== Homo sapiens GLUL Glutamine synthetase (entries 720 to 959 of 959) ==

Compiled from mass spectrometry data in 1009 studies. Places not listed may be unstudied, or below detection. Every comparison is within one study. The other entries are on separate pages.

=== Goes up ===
* MG132 (from 2 h after infection) vs no MG132, in vaccinia virus infection at 12 h [human HFFF-TERT fibroblasts]: 1.4-fold (n=3)
* sodium butyrate plus IL-5 (5 days) vs undifferentiated [human HL-60 clone 15 cells]: 2-fold (n=4)
* day 7 vs day 0 of differentiation [human imBMEP-A immortalized bone marrow erythroid progenitor cells]: 7.8-fold (n=8)
* DMAG-17 (3 days) vs untreated [proliferative early-passage human IMR90 lung fibroblasts]: 3-fold (n=3)
* induced hepatocytes vs iPSCs, both control [induced hepatocytes differentiated from human iPSCs in culture vs human induced pluripotent stem cells]: 16-fold (n=5)
* differentiation time point 10 vs time point 1 [human iPSC-derived NGN2-induced glutamatergic neurons]: 3.5-fold (n=2)
* day 4 vs day 0 of neuronal differentiation [H9 human embryonic stem cells differentiating into induced neurons by NGN2 induction]: 1.5-fold (n=2)
* day 6 vs day 0 of neuronal differentiation [H9 human embryonic stem cells differentiating into induced neurons by NGN2 induction]: 1.6-fold (n=2)
* day 8 vs day 0 of neuronal differentiation [H9 human embryonic stem cells differentiating into induced neurons by NGN2 induction]: 2.8-fold (n=2)
* day 10 vs day 0 of neuronal differentiation [H9 human embryonic stem cells differentiating into induced neurons by NGN2 induction]: 2-fold (n=2); this study has 3 more such comparisons
* lesional vs non-lesional skin of psoriasis patients [laser-microdissected inner epidermis (excluding stratum corneum) of human skin biopsies]: 2.5-fold (n=8)
* JC polyomavirus infection (day 21) vs mock infection [small extracellular vesicles from the supernatant of human iPSC-derived astrocytes]: 1.6-fold (n=4)
* TNFα and IL-1β stimulation (14 days) vs unstimulated [small extracellular vesicles from the supernatant of human iPSC-derived astrocytes]: 1.9-fold (n=5)
* IFNγ plus LPS (48 h) vs untreated [macrophages differentiated from human induced pluripotent stem cells]: 2.3-fold (n=3)
* IFNγ plus LPS vs IL-4 (48 h) [macrophages differentiated from human induced pluripotent stem cells]: 2.8-fold (n=3)
* LPS (24 h) vs unstimulated [human iPSC-derived macrophages (KOLF2 line) differentiated in culture]: 3.4-fold (n=3)
* day 3 of neuronal differentiation vs undifferentiated iPSCs [human KOLF2.1J iPSCs differentiated into neurons in culture]: 1.6-fold (n=5)
* day 11 of differentiation vs day 0 iPSCs [human Ff-I01 iPSCs differentiated into hepatocyte-like cells in 2D culture]: 2.1-fold (n=3)
* day 13 of differentiation vs day 0 iPSCs [human Ff-I01 iPSCs differentiated into hepatocyte-like cells in 2D culture]: 1.7-fold (n=3)
* day 21 of differentiation vs day 0 iPSCs [human Ff-I01 iPSCs differentiated into hepatocyte-like cells in 2D culture]: 2.1-fold (n=3)
* basal-out suspension culture vs Matrigel culture, both in differentiation medium for 6 days [human jejunal enteroids derived from adult stem cells]: 3.9-fold (n=4)
* day 34 vs day 22 of differentiation [kidney organoids differentiated from human induced pluripotent stem cells]: 2.2-fold (n=3)
* aortic valve stenosis vs mitral valve regurgitation [left ventricular myocardial tissue of human adults]: 2.6-fold (n=17)
* hepatocellular carcinoma vs intrahepatic cholangiocarcinoma on normal liver [fresh-frozen tumour tissue from patients with liver or bile duct cancers]: 9.1-fold (n=6)
* liver metastasis vs normal adjacent colon mucosa [liver tissue of patients with metastatic colorectal cancer vs colon tissue of patients with metastatic colorectal cancer]: 3.8-fold (n=4)
* MALAT1 knockdown vs negative control [human LM3 hepatocellular carcinoma cells]: 2.3-fold (n=3)
* 10 nM R1881 vs ethanol vehicle [human LNCaP cells grown in charcoal-stripped serum medium]: 4.4-fold (n=3)
* lung tumor vs normal tumor-adjacent tissue [lung tissue of non-small cell lung cancer patients]: 1.7-fold (n=25)
* cisplatin-resistant vs cisplatin-sensitive [human MDA-MB-231 triple-negative breast cancer cells]: 1.7-fold (n=3)
* E14 (1 µM, 18 h) vs DMSO [human MM.1S multiple myeloma cells]: 1.6-fold (n=4)
* M2a (M-CSF, then IL-4 and IL-13) vs M1 (GM-CSF, then LPS and IFN-γ) [primary human monocyte-derived macrophages differentiated in vitro from blood CD14+ monocytes]: 4.4-fold (n=4)
* M2c (M-CSF, then IL-10) vs M1 (GM-CSF, then LPS and IFN-γ) [primary human monocyte-derived macrophages differentiated in vitro from blood CD14+ monocytes]: 27-fold (n=4)
* metformin vs no metformin, both with IFN-gamma [human monocyte-derived macrophages]: 2.7-fold (n=8)
* extracellular ORF8 (12 h) vs mock [human monocyte-derived M1 macrophages (M-CSF differentiated, then LPS and IFN-γ for 2 days)]: 1.9-fold (n=3)
* CAF-induced MDSC vs immature dendritic cells [monocyte-derived myeloid cells from healthy human blood donors]: 4.9-fold (n=3)
* differentiation medium vs proliferation medium [immortalized human skeletal muscle cells (7304.1 line) in differentiation medium vs immortalized human skeletal muscle cells (7304.1 line) in proliferation medium]: 2.8-fold (n=3)
* RMC-7977 (168 h) vs DMSO [human PANC-1 pancreatic cancer cells]: 1.6-fold (n=3)
* 5 uM brequinar (24 h) vs DMSO [human PaTu-8902 pancreatic cancer cells]: 1.8-fold (n=3)
* 500 nM brequinar (24 h) vs DMSO [human PaTu-8988T pancreatic cancer cells]: 1.7-fold (n=3)
* 5 uM brequinar (24 h) vs DMSO [human PaTu-8988T pancreatic cancer cells]: 6.1-fold (n=3)
* day 3 vs day 0 of neuronal induction, 2D culture [human ReNcell neural stem cells differentiated into neurons]: 1.5-fold (n=2)
* day 8 vs day 0 of neuronal induction, 2D culture [human ReNcell neural stem cells differentiated into neurons]: 1.8-fold (n=2)
* day 18 vs day 0 of neuronal induction, 2D culture [human ReNcell neural stem cells differentiated into neurons]: 2.4-fold (n=2)
* palbociclib alone (enlarged) vs palbociclib plus Torin1 for 6 days [human RPE1 cells arrested in G1 with palbociclib]: 1.4-fold (n=3)
* differentiated vs undifferentiated, wild type [human SH-SY5Y neuroblastoma cells]: 2.1-fold (n=3)
* retinoic acid then retinoic acid plus TPA in 10% FBS for 6 days vs undifferentiated [human SH-SY5Y neuroblastoma cells]: 2.5-fold (n=3)
* retinoic acid then retinoic acid plus TPA in 3% FBS for 6 days vs undifferentiated [human SH-SY5Y neuroblastoma cells]: 2.1-fold (n=3)
* 2 days after wounding vs 1 day after wounding [full-thickness skin biopsies from leg wounds of healthy older adults]: 1.9-fold (n=14)
* 7 days after wounding vs 1 day after wounding [full-thickness skin biopsies from leg wounds of healthy older adults]: 2-fold (n=14)
* VZV infection (22 h) vs uninfected [human SK-N-BE2 neuroblastoma cells]: 2.1-fold (n=4)
* MPP8 knockout vs non-targeting control [human SK-N-BE2 neuroblastoma cells expressing Cas9]: 1.8-fold (n=3)
* SW620 vs SW480 cells [human SW620 colorectal adenocarcinoma cells vs human SW480 colorectal adenocarcinoma cells]: 1.4-fold (n=3)
* LPS + IFNγ (48 h) vs PBS control [PMA-differentiated human THP-1 macrophages]: 8.9-fold (n=4)
* PMA-differentiated M0 macrophages vs undifferentiated THP-1 monocytes [PMA-differentiated human THP-1 macrophages vs human THP-1 cells]: 4.1-fold (n=3)
* laminar shear stress vs static [human umbilical vein endothelial cells (HUVEC) cultured under flow or static conditions]: 1.7-fold (n=4)

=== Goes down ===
* 22Rv1 prostate cancer cells vs benign RWPE-1 cells, both in MEM [human 22Rv1 prostate cancer cells vs human RWPE-1 benign prostate epithelial cells]: 4.5-fold (n=3)
* riboflavin-deficient vs 1 µM riboflavin medium, 144 h [human A375 melanoma cells]: 3.1-fold (n=5)
* adrenocortical tumour vs normal adrenal tissue [adrenal gland tissue from children]: 1.6-fold (n=32)
* triciribine (6 h) vs DMSO (6 h) [human ALL-SIL T-cell acute lymphoblastic leukemia cells]: 1.3-fold (n=4)
* TGF-β1 (2 ng/ml, days 7-13) vs untreated, both at day 13 [primary human alveolar type 2 epithelial cells cultured in decellularized human lung slices (newly synthesized proteins)]: quantified only in healthy day 13 (n=4)
* quiescent (G0) vs cycling (G1) [human acute myeloid leukemia cells sorted by cell-cycle state]: 1.7-fold (n=3)
* LPS (24 h) vs untreated [differentiated polarized monolayers of human ARPE-19 cells]: 1.4-fold (n=3)
* metabolite adjuvants vs without adjuvants [human BE(2)-C neuroblastoma cells]: 1.5-fold (n=3)
* 5 µM sodium arsenite (24 h) vs untreated [human BEAS-2B bronchial epithelial cells]: 1.9-fold (n=9)
* prototypic OROV BeAn infection vs mock [brain organoids derived from human induced pluripotent stem cells]: 1.9-fold (n=3)
* BT-549 triple-negative breast cancer cells vs non-tumorigenic MCF-10A cells [human BT-549 breast cancer cells vs human MCF-10A breast epithelial cells]: 35-fold (n=9)
* 3D culture vs 2D culture [human C3A hepatocellular carcinoma cells]: 5.4-fold (n=3)
* hESC-macrophage engraftment vs no macrophages, day 14 [engineered cardiac microtissues from human embryonic stem cell-derived cardiomyocytes and fibroblasts]: 1.5-fold (n=9)
* development group (neonates and infants) vs children and adults [brain microvessels isolated from post-mortem human cortex]: 5-fold (n=10)
* doxycycline-induced EWSR1-ERG knockdown vs untreated [human CHLA-25 Ewing sarcoma cells with doxycycline-inducible EWSR1-ERG shRNA]: 1.6-fold (n=3)
* differentiated cells vs stem cells [differentiated epithelial cells of human colon organoids grown in vitro vs stem cells of human colon organoids grown in vitro]: 2-fold (n=3)
* interferon gamma (600 ng/ml, 48 h) vs DMSO vehicle control [colorectal cancer patient-derived organoid cells expanded in culture]: 1.9-fold (n=3)
* FBL knockdown vs scrambled control, 48 h [cultured human cells]: 1.6-fold (n=3)
* GSTP1 knockout vs control [single cells of a human cancer cell line]: 1.6-fold (n=38)
* 14 days of differentiation (PBS) vs undifferentiated [human neural stem cells differentiated in culture for 14 days vs human neural stem cells in culture]: 2.1-fold (n=3)
* 120 days of differentiation vs undifferentiated stem cells [human neocortex-derived neuroepithelial stem cell cultures]: 1.7-fold (n=2)
* embryoid bodies vs iPSCs [embryoid bodies differentiated from human hi12 iPSCs vs human hi12 induced pluripotent stem cells]: 1.7-fold (n=3)
* embryoid body differentiation vs undifferentiated stem cells [embryoid bodies differentiated from human H9 embryonic stem cells vs human H9 embryonic stem cells]: 1.6-fold (n=3)
* embryoid body differentiation vs undifferentiated stem cells [embryoid bodies differentiated from human HS980 embryonic stem cells vs human HS980 embryonic stem cells]: 2.2-fold (n=3)
* HSV-1 infection 36 h vs 0 h [human gingival fibroblasts cultured in vitro]: 1.5-fold (n=3)
* 20 µM berberine vs DMSO control [human HCT116 colon cancer cells]: 2.7-fold (n=3, technical repeats)
* 40 µM berberine vs DMSO control [human HCT116 colon cancer cells]: 2.8-fold (n=3, technical repeats)
* non-peripartum cardiomyopathy vs healthy donors [left ventricular myocardium of adult women]: 1.4-fold (n=4)
* AAV5 triple transfection (72 h) vs mock transfection [human FreeStyle 293-F (HEK293) suspension cells]: 5.1-fold (n=3)
* ATP5F1B knockout vs wild type [human HEK293 cells]: 1.6-fold (n=3)
* chronic heat stress 39 °C for 1 day vs 37 °C, wild type [human HEK293T cells]: 2.6-fold (n=3)
* chronic heat stress 39 °C for 4 days vs 37 °C, wild type [human HEK293T cells]: 2.4-fold (n=3)
* chronic heat stress 39 °C for 1 day vs 37 °C, Hsp90α knockout [human HEK293T cells]: 3.1-fold (n=3)
* chronic heat stress 39 °C for 4 days vs 37 °C, Hsp90α knockout [human HEK293T cells]: 2.7-fold (n=3); this study has 2 more such comparisons
* cysteine-free medium vs complete medium (24 h) [human HEK293T cells]: 1.8-fold (n=4)
* cysteine-free vs cysteine-containing medium, non-targeting siRNA [human HEK293T cells]: 2.7-fold (n=3)
* cysteine-free vs cysteine-containing medium, LRRC58 siRNA [human HEK293T cells]: 2.9-fold (n=3)
* PNPLA3-I148M vs wild-type PNPLA3 [human Hep3B hepatoma cells with endogenous PNPLA3 (HiBiT-tagged)]: 1.7-fold (n=8)
* PNPLA3-I148M vs wild-type PNPLA3, both treated with oleic acid for 16 h [human Hep3B hepatoma cells with endogenous PNPLA3 (HiBiT-tagged)]: 1.5-fold (n=8)
* low-dose deoxynivalenol vs DMSO vehicle [differentiated human HepaRG hepatocyte-like cells]: 1.8-fold (n=4)
* middle-dose deoxynivalenol vs DMSO vehicle [differentiated human HepaRG hepatocyte-like cells]: 1.7-fold (n=4)
* high-dose deoxynivalenol vs DMSO vehicle [differentiated human HepaRG hepatocyte-like cells]: 2.2-fold (n=4)
* HNF4A DNA-binding domain deletion vs wild type, at day 16 [immature hepatocytes (day 16 of differentiation) derived from human embryonic stem cells]: 3.6-fold (n=4)
* PRMT6 knockout vs none, both in JMJD5 knockout cells [human HepG2 cells]: 1.9-fold (n=3)
* vaccinia virus 18 h vs 18 h mock [human HFFF-TERT fibroblasts]: 1.4-fold (n=3)
* MVA infection with cytosine arabinoside (18 h) vs mock-infected [human HFFF-TERT telomerase-immortalised foreskin fibroblasts]: 1.6-fold (n=2)
* venetoclax-azacitidine resistant subline vs parental [human HL-60 acute myeloid leukemia cells]: 1.8-fold (n=4)
* RSL3 vs vehicle (DMSO) [human HT-1080 fibrosarcoma cells]: 1.4-fold (n=3)
* PHD2 and GSTP1 double knockout vs control [human HT29 colorectal cancer cells]: 1.6-fold (n=3)
* dengue virus 2 infection vs mock, in empty-vector control cells [human Huh7.5 hepatoma cells transduced with lentivirus]: 1.8-fold (n=5)
* Inflachromene (5 days) vs untreated [proliferative early-passage human IMR90 lung fibroblasts]: 2.1-fold (n=3)
* hydrogen peroxide (2 h, lysed 24 h later) vs untreated [proliferative early-passage human IMR90 lung fibroblasts]: 1.7-fold (n=3)
* day 1 vs day 0 of neuronal differentiation [H9 human embryonic stem cells differentiating into induced neurons by NGN2 induction]: 1.6-fold (n=2)
* day 2 vs day 0 of neuronal differentiation [H9 human embryonic stem cells differentiating into induced neurons by NGN2 induction]: 1.4-fold (n=2)
* Torin vs untreated, in quintuple ER-phagy receptor knockout [day-12 induced neurons derived from human H9 embryonic stem cells]: 1.5-fold (n=3)
* ML792 (400 nM, 48 h) vs DMSO vehicle [human ChiPS4 induced pluripotent stem cells]: 1.8-fold (n=4)
* day 17 of differentiation vs day 0 [human induced pluripotent stem cells differentiated into keratinocytes in culture]: 1.6-fold (n=5)
* passage 0 vs day 17 of differentiation [human induced pluripotent stem cells differentiated into keratinocytes in culture]: 1.9-fold (n=5)
* day 3 vs day 0 of doxycycline-induced NGN3 differentiation [human NGN3-inducible iPSC-derived neurons (NGN3m line) differentiated in culture]: 1.9-fold (n=3)
* day 5 vs day 0 of doxycycline-induced NGN3 differentiation [human NGN3-inducible iPSC-derived neurons (NGN3m line) differentiated in culture]: 1.9-fold (n=3)
* day 4 of differentiation vs day 0 iPSCs [human Ff-I01 iPSCs differentiated into hepatocyte-like cells in 2D culture]: 2.4-fold (n=2)
* day 7 of differentiation vs day 0 iPSCs [human Ff-I01 iPSCs differentiated into hepatocyte-like cells in 2D culture]: 2.5-fold (n=3)
* day 9 of differentiation vs day 0 iPSCs [human Ff-I01 iPSCs differentiated into hepatocyte-like cells in 2D culture]: 1.5-fold (n=3)
* activation for 18 h vs unstimulated [human Jurkat T cells]: 2.4-fold (n=3)
* chronic BRAF-inhibitor resistant vs parental, both DMSO-treated [human K029A melanoma cells]: 3.7-fold (n=3)
* PMA vs untreated, in SNORD127-inactivated cells [human K562 cells with SNORD127 gene inactivated]: 6.9-fold (n=3)
* PMA vs untreated, in SNORD98-inactivated cells [human K562 cells with SNORD98 gene inactivated]: 7.1-fold (n=4)
* PMA vs untreated, in SNORD91A-inactivated cells [human K562 cells with SNORD91A gene inactivated]: 5.2-fold (n=4)
* ATP6V1E1 knockdown vs non-targeting control [lysosomes isolated by Lyso-IP from human K562 CRISPRi cells (total lysosomal extract)]: 3.1-fold (n=3)
* imatinib-resistant ImR vs parental K562, both drug-free [human K562 chronic myeloid leukemia cells and their imatinib-resistant derivative ImR]: 1.4-fold (n=4)
* imatinib vs untreated in K562 [human K562 chronic myeloid leukemia cells and their imatinib-resistant derivative ImR]: 1.6-fold (n=4)
* hypoxia (1% O2, 48 h) vs normoxia at day 20 [iPSC-derived kidney organoids at day 20 of differentiation]: 1.5-fold (n=4)
* differentiation day 3 (72 h) vs proliferating myoblasts (day -1) [immortalized human KM155C25 skeletal muscle satellite cells]: 1.4-fold (n=3)
* differentiation day 4 (96 h) vs proliferating myoblasts (day -1) [immortalized human KM155C25 skeletal muscle satellite cells]: 1.6-fold (n=3)
* LNCaP prostate cancer cells vs benign RWPE-1 cells, both in MEM [human LNCaP prostate cancer cells vs human RWPE-1 benign prostate epithelial cells]: 10-fold (n=3)
* compound T (48 h) vs DMSO [human LNCaP cells]: 4-fold (n=3)
* day 15 of differentiation vs day 0, wild type [human LUHMES cells differentiated towards neurons in culture]: 2.3-fold (n=3)
* M2a vs M1 polarization, both in 2D culture [human macrophages cultured on type I collagen]: 4.4-fold (n=2)
* TGF-β1 (10 days) vs untreated [human MCF10A cells]: 2.4-fold (n=2)
* Mn2L2 vs untreated [human MCF10A breast epithelial cells]: 5-fold (n=3)
* Mn2L2Pt adduct vs untreated [human MCF10A breast epithelial cells]: 4-fold (n=3)
* Mn2L2 plus PtDAPCl2 mixture vs untreated [human MCF10A breast epithelial cells]: 6.4-fold (n=3)
* human plasma-like medium vs conventional DMEM, both in 2D culture [human MCF-7 breast cancer cells]: 1.7-fold (n=4)
* tamoxifen-resistant (TAMR) vs parental, both serum-starved and unstimulated [human MCF7 breast cancer cells]: 3.8-fold (n=3)
* tamoxifen-resistant (TAMR) cells with 4-hydroxytamoxifen vs parental cells in normal medium [human MCF7 breast cancer cells]: 2.3-fold (n=3)
* Melbourne Medium vs conventional DMEM, both in 2D culture [human MDA-MB-231 breast cancer cells]: 2-fold (n=4)
* TR-57 (150 nM, 48 h) vs DMSO vehicle [human MDA-MB-231 triple-negative breast cancer cells]: 2.9-fold (n=11)
* MDA-MB-231 triple-negative breast cancer cells vs non-tumorigenic MCF-10A cells [human MDA-MB-231 breast cancer cells vs human MCF-10A breast epithelial cells]: 22-fold (n=9)
* CD44 siRNA knockdown vs control [human MDA-MB-468 breast cancer cells]: 1.8-fold (n=3)
* PMA vs untreated [human MO3.13 oligodendroglial cell line]: 1.7-fold (n=3)
* M1 polarization (LPS + IFN-gamma) vs M2 polarization (IL-4 + IL-13) [in vitro polarized macrophages derived from blood monocytes of healthy donors]: 1.7-fold (n=3)
* IGF1 supplementation vs none, day 3 of differentiation [primary human myotubes differentiated in culture from skeletal muscle myoblasts in serum-free medium]: 1.6-fold (n=4)
* IGF1 supplementation vs none, day 5 of differentiation [primary human myotubes differentiated in culture from skeletal muscle myoblasts in serum-free medium]: 2-fold (n=4)
* IGF1 supplementation vs none, day 7 of differentiation [primary human myotubes differentiated in culture from skeletal muscle myoblasts in serum-free medium]: 2.7-fold (n=4)
* IGF1 supplementation vs none, day 8 of differentiation [primary human myotubes differentiated in culture from skeletal muscle myoblasts in serum-free medium]: 2.2-fold (n=4); this study has 3 more such comparisons
* ALKAL2 with lorlatinib vs ALKAL2 alone, 24 h [human NB1 neuroblastoma cells]: 1.4-fold (n=2)
* TGF-beta (24 h) vs unstimulated [human NCI-H1975 lung carcinoma cells]: 2-fold (n=3)
* compound T (48 h) vs DMSO [human NCI-H660 cells]: 2-fold (n=3)
* day 120 vs day 40 in hSYN1::dTomato+ neurons [hSYN1::dTomato-positive cells FACS-sorted from telencephalic organoids grown from human H9 dual reporter stem cells]: 1.5-fold (n=3)
* alcohol use disorder vs control [post-mortem lateral orbitofrontal cortex of adult humans]: 1.3-fold (n=14)
* BCL2 inhibitor (72 h) vs DMSO [human high-grade serous ovarian cancer cells]: quantified only in DMSO (n=3)
* sotorasib (5 days) vs DMSO [human pancreatic ductal adenocarcinoma cells]: 2.2-fold (n=3)
* long-term zinc treatment vs untreated [human PC-3 prostate cancer cells]: 3.7-fold (n=3)
* PC3 prostate cancer cells vs benign RWPE-1 cells, both in MEM [human PC3 prostate cancer cells vs human RWPE-1 benign prostate epithelial cells]: 3.4-fold (n=3)
* β-boswellic acid (50 µM, 48 h) vs untreated [human PC-3 prostate cancer cells]: 3.1-fold (n=3)
* JNJ-64619178 plus indisulam (96 h) vs DMSO [human PSN1 pancreatic cancer cells]: 1.6-fold (n=8)
* ZNF217 knockout vs wild type [human RC-K8 lymphoma cell clones]: 1.8-fold (n=4)
* STAU1 knockdown vs control [human RD embryonal rhabdomyosarcoma cells]: 2-fold (n=3)
* day 3 vs day 0 of neuronal induction, 3D culture [human ReNcell neural stem cells differentiated into neurons]: 1.3-fold (n=2)
* day 8 vs day 0 of neuronal induction, 3D culture [human ReNcell neural stem cells differentiated into neurons]: 1.6-fold (n=2)
* day 18 vs day 0 of neuronal induction, 3D culture [human ReNcell neural stem cells differentiated into neurons]: 1.3-fold (n=2)
* 12 h after enzymatic dissociation vs undissociated monolayer [human induced pluripotent stem cell-derived retinal pigment epithelium monolayers]: 1.5-fold (n=3)
* 48 h after enzymatic dissociation vs undissociated monolayer [human induced pluripotent stem cell-derived retinal pigment epithelium monolayers]: 2.3-fold (n=3)
* palbociclib 6 days vs 2 days [human RPE1 cells arrested in G1 with palbociclib]: 1.4-fold (n=3)
* 10 µM TBBPA vs DMSO (4 days) [in vitro differentiated human SGBS adipocytes]: 5.4-fold (n=4)
* 10 µM TCBPA vs DMSO (4 days) [in vitro differentiated human SGBS adipocytes]: 4.9-fold (n=4)
* 10 µM TBBPA vs DMSO (8 days) [in vitro differentiated human SGBS adipocytes]: 33-fold (n=4)
* 10 µM TCBPA vs DMSO (8 days) [in vitro differentiated human SGBS adipocytes]: 20-fold (n=4)
* differentiation for 10 days vs undifferentiated, wild type [human SH-SY5Y neuroblastoma cells]: 1.8-fold (n=3)
* FB23-2 (8 µM, 24 h) vs DMSO [patient-derived SU-DIPGXIII diffuse midline glioma cells]: 3.2-fold (n=3)
* hypoxia vs normoxia, both at pH 6.4 [human SW1222 colorectal cancer cells]: 2.6-fold (n=3)
* acidic pH 6.4 vs pH 7.4, both in hypoxia [human SW1222 colorectal cancer cells]: 1.7-fold (n=3)
* chronic vs acute stimulation at day 6 [in vitro stimulated primary human T cells]: 5.9-fold (n=3)
* chronic vs acute stimulation at day 8 [in vitro stimulated primary human T cells]: 44-fold (n=3)
* day 60 vs day 40 [intact dorsal forebrain-enriched telencephalic organoids grown from human H9 embryonic stem cells]: 1.5-fold (n=3)
* Semliki Forest virus infection vs mock [human THP-1 cells]: 2.1-fold (n=4)
* M2-like polarization (IL-4 + IL-13) vs M0 macrophages [PMA-differentiated human THP-1 macrophages]: 1.8-fold (n=3)
* 2% DMSO vs N2B27 medium without DMSO [human naive pluripotent stem cells differentiated in 2D culture toward trophectoderm]: 1.5-fold
* prostratin vs untreated [human U1 promonocytic cells latently infected with HIV-1]: 2.7-fold (n=3)
* DON vs untreated [human U1 promonocytic cells latently infected with HIV-1]: 2.8-fold (n=3)
* DON plus prostratin vs untreated [human U1 promonocytic cells latently infected with HIV-1]: 2.7-fold (n=3)
* 10 µM ALGERNON (72 h) vs untreated [human U251 glioblastoma cells]: 1.6-fold (n=3)
* temozolomide for 6 days vs untreated [human U251 glioblastoma cells under continuous temozolomide treatment]: 1.7-fold (n=5)
* temozolomide for 21 days vs untreated [human U251 glioblastoma cells under continuous temozolomide treatment]: 2-fold (n=5)
* DON vs untreated [human U937 promonocytic cells]: 1.8-fold (n=3)
* DON plus prostratin vs untreated [human U937 promonocytic cells]: 1.7-fold (n=3)
* 100 mM ethanol for 48 h vs untreated [human VL-17A cells (HepG2 derivative overexpressing alcohol dehydrogenase and CYP2E1)]: 3.3-fold (n=5)
* TA shRNA knockdown vs wild type (10 days) [human WaGa Merkel cell carcinoma cells]: 1.7-fold (n=3)
* etoposide-resistant WERI-ETOR vs parental WERI-RB1 [human WERI-RB1 retinoblastoma cells]: 1.9-fold (n=5)
* MS chronic inactive lesion vs control white matter [laser-microdissected formalin-fixed post-mortem human brain tissue]: 2.3-fold (n=3)

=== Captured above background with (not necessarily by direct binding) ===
* RHBDL4 Dap trap vs catalytically dead Ala RHBDL4 [RHBDL4 substrate-trap pull-downs from human cells]: 4.2-fold (n=3)
* HUWE1 pull-down vs IgG control, HUWE1-WT cells [immunoprecipitates from human HCT116 cells with the wild-type HUWE1 cysteine re-introduced at the endogenous locus]: quantified only in WT HUWE1 IP (n=3)
* SH-SZT2 pull-down (starved) vs SH-GFP pull-down [anti-Strep pull-downs from human HEK293 Flp-In T-REx cells inducibly expressing SH-tagged bait]: 6.5-fold (n=6)
* APEX2-ULK1 vs APEX2 alone, both with FIP200 siRNA [APEX2 proximity-labelling streptavidin pull-downs from human HEK293 Flp-In T-REx cells]: 2.4-fold (n=3)
* HA-miniTurboID-DPP9 S730A pull-down vs cells without bait, both with thapsigargin [streptavidin pull-downs of biotinylated proteins from human HEK293 DPP9 knockout Flp-In T-REx cells]: 5.7-fold (n=2)
* 3xFLAG-SidL-H571A pull-down vs 3xFLAG-GFP pull-down [anti-FLAG pull-downs from human HEK293T cells transfected with 3xFLAG-tagged constructs]: quantified only in SidL-H571A bait (n=3)
* anti-USP15 IP vs IgG IP, both after mitomycin C [immunoprecipitates from human Kasumi-1 acute myeloid leukemia cells]: 580-fold (n=4)
* anti-USP15 IP vs IgG IP, both after mitomycin C [immunoprecipitates from human MV4-11 acute myeloid leukemia cells]: quantified only in USP15 IP, MMC (n=3)
* surface-biotinylated capture vs control capture, hypoxia [streptavidin pull-downs from patient-derived glioblastoma culture U3017MG]: 16-fold (n=3)
* GFP-WDR34-Q158* pull-down vs GFP alone [anti-GFP pull-downs from human hTERT-RPE1 WDR34-knockout cells stably expressing GFP-tagged proteins]: 2-fold (n=2)

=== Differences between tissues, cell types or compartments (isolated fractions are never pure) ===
* primary adipocytes vs stromal vascular fraction [Homo sapiens]: 3.7-fold higher (n=7)
* density fraction 4 (endo-lysosomal-enriched EVs) vs fraction 1 (plasma membrane-enriched EVs) [extracellular vesicles isolated by density gradient from postmortem brain tissue of individuals with Alzheimer's disease]: 1.8-fold lower (n=8)
* immune-enriched vs tumor-enriched cellular neighborhood [archival FFPE triple-negative breast cancer tissue, laser-microdissected cellular neighborhoods]: 3.9-fold higher (n=4)
* nucleus vs cytosol, resting cells [Homo sapiens CD4+ T cells]: 4.7-fold lower (n=3)
* membrane/organelle fraction vs cytosol, resting cells [Homo sapiens CD4+ T cells]: 2.9-fold lower (n=3)
* isolated cerebral vessels vs bulk cortical tissue [cortical brain tissue of healthy adult humans]: 12-fold lower (n=4)
* exomeres vs extracellular vesicle pellet, 3D culture [conditioned medium of human DiFi colorectal cancer cells]: 3.2-fold higher (n=3)
* supermeres vs extracellular vesicle pellet, 3D culture [conditioned medium of human DiFi colorectal cancer cells]: 3.5-fold lower (n=3)
* foreskin fibroblasts vs HS980 embryonic stem cells [Homo sapiens]: 1.5-fold lower (n=3)
* nuclear fraction vs cytoplasmic fraction [Homo sapiens HEK293F cells]: 3.1-fold lower (n=4)
* hepatic stellate cells vs hepatocytes [Homo sapiens]: 29-fold lower (n=3)
* HepG2 cells vs PH5CH hepatocytes [Homo sapiens]: 3.3-fold higher (n=3)
* HT-29 cells vs iPSCs [Homo sapiens]: 1.7-fold lower (n=3)
* Huh-7 Lunet hepatoma cells vs HEK293 cells [Homo sapiens]: 2.4-fold higher (n=4)
* hiPS cells vs HEK293 cells, both carrying inducible KRAB-dCas9 [Homo sapiens]: 7-fold lower (n=3)
* KURAMOCHI vs OVSAHO cells [Homo sapiens]: 3.4-fold higher (n=6)
* KURAMOCHI vs NIHOVCAR3 cells [Homo sapiens]: 3.2-fold higher (n=6)
* KURAMOCHI vs CAOV3 cells [Homo sapiens]: 2.8-fold higher (n=6)
* CD44-negative GLAST-negative oligodendrocyte-like cells vs CD44-positive GLAST-positive astrocyte-like cells [sorted cells of the IDH1-mutant astrocytoma-derived line LGG275 after growth factor withdrawal]: 5.4-fold lower (n=3)
* liver sinusoidal endothelial cells vs hepatocytes [Homo sapiens]: 25-fold lower (n=3)
* low-density vs normal-density neutrophils, both from G-CSF-treated donors [Homo sapiens]: 6-fold lower (n=6)
* nucleus vs whole cell input [human neural stem cells]: 3.6-fold lower (n=4)
* nucleus vs cytosol [human neural stem cells]: 4.8-fold lower (n=4)
* hSYN1::dTomato+ neurons vs SOX2::EGFP+ progenitors at day 60 [Homo sapiens]: 1.6-fold lower (n=3)
* hSYN1::dTomato+ neurons vs SOX2::EGFP+ progenitors at day 90 [Homo sapiens]: 1.6-fold lower (n=3)
* hSYN1::dTomato+ neurons vs SOX2::EGFP+ progenitors at day 120 [Homo sapiens]: 1.4-fold lower (n=3)
* islets vs exocrine tissue, non-pregnant [Homo sapiens]: 2.3-fold lower (n=6)
* RKO cells vs iPSCs [Homo sapiens]: 2.1-fold lower (n=3)
* fibroblast-like synoviocytes vs mesenchymal stromal cells [Homo sapiens]: 2.8-fold higher (n=5)
* visceral vs subcutaneous adipose tissue [Homo sapiens]: 1.5-fold lower (n=32)
* whole adipose tissue vs stromal vascular fraction [Homo sapiens]: 2.9-fold higher (n=7)
* white matter vs cortex in control brain [laser-microdissected formalin-fixed post-mortem human brain tissue]: 2.8-fold lower (n=3)

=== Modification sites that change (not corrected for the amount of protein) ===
* K11 GlyGly(K) remnant of ubiquitin and ISG15 conjugation (P15104): ISG15 knockdown vs control [lipid droplets isolated from oleic acid-treated, Mycobacterium tuberculosis-infected human THP-1 macrophages]: 3.5-fold lower (n=3)
* K372 ubiquitination (diGly remnant on lysine) (P15104): CCNF knockout vs wild type [human SH-SY5Y cells]: 2-fold higher (n=4)
* S343 phosphorylation (P15104): 10% serum (10 min) vs untreated [human HaCaT cells]: 2.7-fold higher (n=4)